## Gallus gallus AOC3 – Amine oxidase [A0A1D5PTV1]

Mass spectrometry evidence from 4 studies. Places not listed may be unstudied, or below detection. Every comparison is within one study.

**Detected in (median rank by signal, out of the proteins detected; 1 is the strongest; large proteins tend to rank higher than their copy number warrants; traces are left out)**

* liver | no. 1200 of 5300 (1 study)
* bursa of Fabricius (Gallus gallus with Reticuloendotheliosis virus) | no. 3100 of 5600 (1 study)

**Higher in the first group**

* chondrogenic micromass cultures from chicken embryonic limb bud chondroprogenitor cells; day 15 vs day 1 of chondrogenic culture: 5.8-fold (n=3)
* chondrogenic micromass cultures from chicken embryonic limb bud chondroprogenitor cells; day 6 vs day 1 of chondrogenic culture: 4.8-fold (n=3)

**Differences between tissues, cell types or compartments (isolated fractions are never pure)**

* Gallus gallus embryo cells; migrasomes (collagen) vs cell body: 3.8-fold higher (n=3)
* Gallus gallus embryo cells; migrasomes (trypsin) vs cell body: 3.1-fold higher (n=2)